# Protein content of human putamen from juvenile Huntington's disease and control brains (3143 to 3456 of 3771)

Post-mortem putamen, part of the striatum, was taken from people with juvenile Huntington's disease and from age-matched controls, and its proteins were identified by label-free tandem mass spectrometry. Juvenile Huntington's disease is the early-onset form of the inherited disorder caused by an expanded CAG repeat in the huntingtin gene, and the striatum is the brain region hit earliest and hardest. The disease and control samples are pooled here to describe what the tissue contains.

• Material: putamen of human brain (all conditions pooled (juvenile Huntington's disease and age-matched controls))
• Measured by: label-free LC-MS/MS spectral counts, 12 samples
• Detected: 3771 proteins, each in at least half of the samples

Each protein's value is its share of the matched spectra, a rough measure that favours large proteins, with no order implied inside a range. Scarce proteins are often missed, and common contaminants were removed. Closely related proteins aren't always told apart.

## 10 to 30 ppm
Uncharacterized protein (A0A1B0GUL7); Mitochondrial potassium channel ATP-binding subunit (ABCB8); ATP-binding cassette sub-family F member 2 (ABCF2); Monoacylglycerol lipase ABHD6 (ABHD6); Angiotensin-converting enzyme (ACE); Lysosomal acid phosphatase (ACP2); Long-chain-fatty-acid--CoA ligase 4 (ACSL4); Actin-like protein 6A (ACTL6A); Adenylate cyclase type 5 (ADCY5); ATPase family gene 2 protein homolog A (AFG2A); A-kinase anchor protein 1, mitochondrial (AKAP1); Ankyrin repeat domain-containing protein 29 (ANKRD29).
AP-1 complex subunit sigma-2 (AP1S2); Apolipoprotein C-III (APOC3); Arfaptin-2 (ARFIP2); Rho GTPase-activating protein 32 (ARHGAP32); Rho guanine nucleotide exchange factor 6 (ARHGEF6); ADP-ribosylation factor-like protein 1 (ARL1); Armadillo repeat-containing protein 8 (ARMC8); Arf-GAP with SH3 domain, ANK repeat and PH domain-containing protein 2 (ASAP2); Asparagine synthetase [glutamine-hydrolyzing] (ASNS); Autophagy protein 5 (ATG5); Zinc-alpha-2-glycoprotein (AZGP1); Branched-chain-amino-acid aminotransferase, mitochondrial (BCAT2).
BRCA2 and CDKN1A-interacting protein (BCCIP); Bcl-2-like protein 1 (BCL2L1); Bcl-2-like protein 2 (BCL2L2); Biogenesis of lysosome-related organelles complex 1 subunit 2 (BLOC1S2); Bridge-like lipid transfer protein family member 3B (BLTP3B); Nucleosome-remodeling factor subunit BPTF (BPTF); Lys-63-specific deubiquitinase BRCC36 (BRCC3); BTB/POZ domain-containing protein 8 (BTBD8); Carbonic anhydrase 14 (CA14); Voltage-dependent calcium channel gamma-3 subunit (CACNG3); Voltage-dependent calcium channel gamma-8 subunit (CACNG8); Guided entry of tail-anchored proteins factor CAMLG (CAMLG).
F-actin-uncapping protein LRRC16A (CARMIL1); Calpastatin (CAST); 3-oxoacyl-[acyl-carrier-protein] reductase (CBR4); Coiled-coil domain-containing protein 136 (CCDC136); Coiled-coil domain-containing protein 92 (CCDC92); Coiled-coil domain-containing protein 93 (CCDC93); Cerebral cavernous malformations 2 protein (CCM2); Vacuolar fusion protein CCZ1 homolog B (CCZ1B/CCZ1); Cadherin-10 (CDH10); Cadherin-11 (CDH11); Cadherin-6 (CDH6); Cilia- and flagella-associated protein 36 (CFAP36).
Choline O-acetyltransferase (CHAT); Chitinase-3-like protein 1 (CHI3L1); Charged multivesicular body protein 2b (CHMP2B); Charged multivesicular body protein 3 (CHMP3); Beta-chimaerin (CHN2); Muscarinic acetylcholine receptor M1 (CHRM1); Cytosolic iron-sulfur assembly component 2B (CIAO2B); Calcium and integrin-binding protein 1 (CIB1); Protein CLEC16A (CLEC16A); CAP-Gly domain-containing linker protein 3 (CLIP3); Methylosome subunit pICln (CLNS1A); Citramalyl-CoA lyase, mitochondrial (CLYBL).
Metal transporter CNNM2 (CNNM2); Contactin-2 (CNTN2); COMM domain-containing protein 4 (COMMD4); COMM domain-containing protein 7 (COMMD7); COMM domain-containing protein 9 (COMMD9); Oxygen-dependent coproporphyrinogen-III oxidase, mitochondrial (CPOX); Cysteine-rich protein 1 (CRIP1); C-terminal-binding protein 2 (CTBP2); Catenin alpha-1 (CTNNA1); Catenin alpha-3 (CTNNA3); Procathepsin L (CTSL); Cathepsin Z (CTSZ).
Small ribosomal subunit protein mS29 (DAP3); DAZ-associated protein 1 (DAZAP1); Dephospho-CoA kinase domain-containing protein (DCAKD); Probable ATP-dependent RNA helicase DDX46 (DDX46); Diacylglycerol kinase alpha (DGKA); Deoxyguanosine kinase, mitochondrial (DGUOK); ATP-dependent RNA helicase DHX30 (DHX30); Protein diaphanous homolog 2 (DIAPH2); Disks large-associated protein 1 (DLGAP1); ATP synthase subunit s, mitochondrial (DMAC2L); Dedicator of cytokinesis protein 1 (DOCK1); Dedicator of cytokinesis protein 7 (DOCK7).
Protein dpy-30 homolog (DPY30); Enhancer of mRNA-decapping protein 3 (EDC3); Protein EFR3 homolog A (EFR3A); EH domain-containing protein 4 (EHD4); Translation initiation factor eIF2B subunit gamma (EIF2B3); Translation initiation factor eIF2B subunit delta (EIF2B4); Eukaryotic translation initiation factor 4E-binding protein 2 (EIF4EBP2); ER membrane protein complex subunit 2 (EMC2); Ectonucleotide pyrophosphatase/phosphodiesterase family member 1 (ENPP1); Autotaxin (ENPP2); Bis(5'-adenosyl)-triphosphatase ENPP4 (ENPP4); Epiplakin (EPPK1).
Erlin-1 (ERLIN1); EVI5-like protein (EVI5L); Actin-associated protein FAM107A (FAM107A); Protein FAM114A2 (FAM114A2); F-box/LRR-repeat protein 18 (FBXL18); F-box only protein 44 (FBXO44); Fermitin family homolog 3 (FERMT3); Ferry endosomal RAB5 effector complex subunit 3 (FERRY3); FYVE, RhoGEF and PH domain-containing protein 4 (FGD4); FAD synthase (FLAD1); Filamin-B (FLNB); Fibronectin type-III domain-containing protein 3A (FNDC3A).
RNA-binding protein FUS (FUS); Frataxin, mitochondrial (FXN); Galactose mutarotase (GALM); Glyceraldehyde-3-phosphate dehydrogenase, testis-specific (GAPDHS); Stalled ribosome sensor GCN1 (GCN1); Glutamine--fructose-6-phosphate aminotransferase [isomerizing] 1 (GFPT1); Geranylgeranyl pyrophosphate synthase (GGPS1); ARF GTPase-activating protein GIT2 (GIT2); Ganglioside GM2 activator (GM2A); N-acetylglucosamine-6-sulfatase (GNS); G patch domain-containing protein 8 (GPATCH8); Glutamate receptor ionotropic, delta-1 (GRID1).
Eukaryotic peptide chain release factor GTP-binding subunit ERF3B (GSPT2); Histone deacetylase 1 (HDAC1); Guanosine-3',5'-bis(diphosphate) 3'-pyrophosphohydrolase MESH1 (HDDC3); E3 ubiquitin-protein ligase HECTD1 (HECTD1); E3 ubiquitin-protein ligase HECTD3 (HECTD3); E3 ubiquitin-protein ligase HECW2 (HECW2); Protein HID1 (HID1); HCLS1-binding protein 3 (HS1BP3); Islet cell autoantigen 1 (ICA1); Insulin-degrading enzyme (IDE); Interferon-induced protein with tetratricopeptide repeats 3 (IFIT3); Interferon-induced transmembrane protein 3 (IFITM3).
Inosine-5'-monophosphate dehydrogenase 1 (IMPDH1); Integrator complex subunit 13 (INTS13); IQ motif and SEC7 domain-containing protein 1 (IQSEC1); Inter-alpha-trypsin inhibitor heavy chain H5 (ITIH5); Inositol 1,4,5-trisphosphate-gated calcium channel ITPR2 (ITPR2); Kalirin (KALRN); A-type voltage-gated potassium channel KCND2 (KCND2); BTB/POZ domain-containing protein KCTD8 (KCTD8); Sickle tail protein homolog (KIAA1217); Kinesin-like protein KIF21B (KIF21B); Kinesin light chain 4 (KLC4); Laminin subunit alpha-4 (LAMA4).
LETM1 domain-containing protein 1 (LETMD1); Lysophosphatidylcholine acyltransferase 2 (LPCAT2); Lipoprotein lipase (LPL); Lanosterol synthase (LSS); Ly-6/neurotoxin-like protein 1 (LYNX1); LYR motif-containing protein 9 (LYRM9); Cation-dependent mannose-6-phosphate receptor (M6PR); ADP-ribose glycohydrolase MACROD1 (MACROD1); Melanoma-associated antigen D2 (MAGED2); Microtubule-associated serine/threonine-protein kinase 1 (MAST1); Metallo-beta-lactamase domain-containing protein 1 (MBLAC1); Multiple C2 and transmembrane domain-containing protein 1 (MCTP1).
Mediator of DNA damage checkpoint protein 1 (MDC1); E3 ubiquitin-protein ligase makorin-2 (MKRN2); DBH-like monooxygenase protein 1 (MOXD1); Multiple PDZ domain protein (MPDZ); Myelin protein P0 (MPZ); Methylthioribose-1-phosphate isomerase (MRI1); Small ribosomal subunit protein mS22 (MRPS22); Small ribosomal subunit protein mS27 (MRPS27); Small ribosomal subunit protein mS34 (MRPS34); Small ribosomal subunit protein uS7m (MRPS7); Methylsterol monooxygenase 1 (MSMO1); Cytochrome b (MT-CYB).
Monofunctional C1-tetrahydrofolate synthase, mitochondrial (MTHFD1L); Myotubularin-related protein 12 (MTMR12); N-acyl-phosphatidylethanolamine-hydrolyzing phospholipase D (NAPEPLD); Nicotinate phosphoribosyltransferase (NAPRT); NBAS subunit of NRZ tethering complex (NBAS); BOS complex subunit NCLN (NCLN); Nuclear receptor corepressor 1 (NCOR1); Protein arginine methyltransferase NDUFAF7, mitochondrial (NDUFAF7); Protein NipSnap homolog 3B (NIPSNAP3B); NF-kappa-B inhibitor-interacting Ras-like protein 1 (NKIRAS1); NPC intracellular cholesterol transporter 1 (NPC1); Epididymal secretory protein E1 (NPC2).
GTPase NRas (NRAS); RNA cytosine C(5)-methyltransferase NSUN2 (NSUN2); N-terminal Xaa-Pro-Lys N-methyltransferase 1 (NTMT1); Cytosolic Fe-S cluster assembly factor NUBP1 (NUBP1); Nucleobindin-2 (NUCB2); Uridine diphosphate glucose pyrophosphatase NUDT14 (NUDT14); Protein numb homolog (NUMB); Protein OSCP1 (OSCP1); Polyadenylate-binding protein 1 (PABPC1); Protein kinase C and casein kinase substrate in neurons protein 3 (PACSIN3); Protocadherin-10 (PCDH10); Protocadherin-17 (PCDH17).
Protocadherin-7 (PCDH7); Purkinje cell protein 4-like protein 1 (PCP4L1); High affinity cAMP-specific and IBMX-insensitive 3',5'-cyclic phosphodiesterase 8A (PDE8A); PDZ and LIM domain protein 3 (PDLIM3); [Pyruvate dehydrogenase [acetyl-transferring]]-phosphatase 1, mitochondrial (PDP1); Phosphoglucomutase-like protein 5 (PGM5); Peptidase inhibitor 16 (PI16); Phosphatidylinositol 4-phosphate 5-kinase type-1 alpha (PIP5K1A); Membrane-associated phosphatidylinositol transfer protein 3 (PITPNM3); cAMP-dependent protein kinase inhibitor alpha (PKIA); 85/88 kDa calcium-independent phospholipase A2 (PLA2G6); Phospholipase A and acyltransferase 3 (PLAAT3).
Plexin-A2 (PLXNA2); Phosphopantothenate--cysteine ligase (PPCS); Liprin-alpha-1 (PPFIA1); Protein phosphatase 1G (PPM1G); E3 ubiquitin-protein ligase PPP1R11 (PPP1R11); Protein phosphatase 1 regulatory subunit 3F (PPP1R3F); Nuclear inhibitor of protein phosphatase 1 (PPP1R8); Serine/threonine-protein phosphatase 2A 55 kDa regulatory subunit B delta isoform (PPP2R2D); Pre-mRNA-processing factor 40 homolog A (PRPF40A); Ribose-phosphate pyrophosphokinase 2 (PRPS2); Receptor-type tyrosine-protein phosphatase F (PTPRF); Partner of Y14 and mago (PYM1).
Ras-related protein Rab-9B (RAB9B); Rab5 GDP/GTP exchange factor (RABGEF1); Geranylgeranyl transferase type-2 subunit beta (RABGGTB); Ras-specific guanine nucleotide-releasing factor 1 (RASGRF1); Histone-binding protein RBBP7 (RBBP7); Retinoid-binding protein 7 (RBP7); RalBP1-associated Eps domain-containing protein 1 (REPS1); Repulsive guidance molecule A (RGMA); Regulator of G-protein signaling 7-binding protein (RGS7BP); Regulator of MON1-CCZ1 complex (RMC1); E3 ubiquitin-protein ligase RNF25 (RNF25); RING-box protein 2 (RNF7).
Rho-associated protein kinase 1 (ROCK1); Regulation of nuclear pre-mRNA domain-containing protein 1A (RPRD1A); Retrotransposon Gag-like protein 8C (RTL8C); RUN domain-containing protein 3A (RUNDC3A); Protein transport protein Sec23B (SEC23B); Selenoprotein F (SELENOF); Semaphorin-4D (SEMA4D); Semaphorin-7A (SEMA7A); Antithrombin-III (SERPINC1); Pigment epithelium-derived factor (SERPINF1); Sideroflexin-4 (SFXN4); Sialate O-acetylesterase (SIAE).
Solute carrier family 12 member 9 (SLC12A9); Mitochondrial adenyl nucleotide antiporter SLC25A23 (SLC25A23); Mitochondrial nicotinamide adenine dinucleotide transporter SLC25A51 (SLC25A51); Anion exchange protein 3 (SLC4A3); SAFB-like transcription modulator (SLTM); Mothers against decapentaplegic homolog 2 (SMAD2); SWI/SNF-related matrix-associated actin-dependent regulator of chromatin subfamily A member 5 (SMARCA5); Small integral membrane protein 13 (SMIM13); Survival of motor neuron-related-splicing factor 30 (SMNDC1); Sphingomyelin phosphodiesterase (SMPD1); Histone-lysine N-methyltransferase SMYD3 (SMYD3); Protein-lysine N-trimethyltransferase SMYD5 (SMYD5).
Vacuolar-sorting protein SNF8 (SNF8); Small nuclear ribonucleoprotein F (SNRPF); Protein SON (SON); Vinexin (SORBS3); Signal peptidase complex subunit 2 (SPCS2); Stathmin-2 (STMN2); Dolichyl-diphosphooligosaccharide--protein glycosyltransferase subunit STT3A (STT3A); Sulfotransferase 1A1 (SULT1A1); FACT complex subunit SPT16 (SUPT16H); ATP-dependent RNA helicase SUPV3L1, mitochondrial (SUPV3L1); Synaptic vesicle 2-related protein (SVOP); Synergin gamma (SYNRG).
TGF-beta-activated kinase 1 and MAP3K7-binding protein 1 (TAB1); Translational activator of cytochrome c oxidase 1 (TACO1); Transport and Golgi organization protein 2 homolog (TANGO2); FAST kinase domain-containing protein 4 (TBRG4); Ribosome quality control complex subunit TCF25 (TCF25); Treacle protein (TCOF1); Telomeric repeat-binding factor 2-interacting protein 1 (TERF2IP); THUMP domain-containing protein 1 (THUMPD1); Thymocyte nuclear protein 1 (THYN1); Transmembrane 9 superfamily member 2 (TM9SF2); Translation machinery-associated protein 7 (TMA7); Tropomodulin-3 (TMOD3).
Thioredoxin-related transmembrane protein 2 (TMX2); Transportin-3 (TNPO3); Mitochondrial import receptor subunit TOM6 homolog (TOMM6); DNA topoisomerase 2-beta (TOP2B); Transformer-2 protein homolog alpha (TRA2A); Trafficking protein particle complex subunit 5 (TRAPPC5); Trafficking protein particle complex subunit 6B (TRAPPC6B); E3 ubiquitin-protein ligase TRIM9 (TRIM9); Thyroid receptor-interacting protein 11 (TRIP11); E3 ubiquitin-protein ligase TRIP12 (TRIP12); Telomerase RNA component interacting RNase (TRIR); Multifunctional methyltransferase subunit TRM112-like protein (TRMT112).
TSC22 domain family protein 1 (TSC22D1); Alpha-tocopherol transfer protein-like (TTPAL); Tubulin beta-8 chain (TUBB8); UDP-N-acetylhexosamine pyrophosphorylase-like protein 1 (UAP1L1); Ubiquitin-conjugating enzyme E2 R2 (UBE2R2); Ubiquitin-protein ligase E3A (UBE3A); Ubiquitin-like protein 3 (UBL3); 2-hydroxyacylsphingosine 1-beta-galactosyltransferase (UGT8); Serine/threonine-protein kinase ULK3 (ULK3); Ubiquitin-related modifier 1 (URM1); Ubiquitin carboxyl-terminal hydrolase 14 (USP14); Ubiquitin carboxyl-terminal hydrolase 24 (USP24).
Vasodilator-stimulated phosphoprotein (VASP); Spermatogenesis-defective protein 39 homolog (VIPAS39); Vacuolar protein-sorting-associated protein 36 (VPS36); Vacuolar protein sorting-associated protein 37B (VPS37B); Vam6/Vps39-like protein (VPS39); Vesicle transport through interaction with t-SNAREs homolog 1B (VTI1B); von Willebrand factor A domain-containing protein 8 (VWA8); Tryptophan--tRNA ligase, mitochondrial (WARS2); WD repeat and FYVE domain-containing protein 3 (WDFY3); WD repeat-containing protein 26 (WDR26); WD repeat-containing protein 91 (WDR91); Serine/threonine-protein kinase WNK2 (WNK2).
Tyrosine--tRNA ligase, mitochondrial (YARS2); Zinc finger RNA-binding protein (ZFR).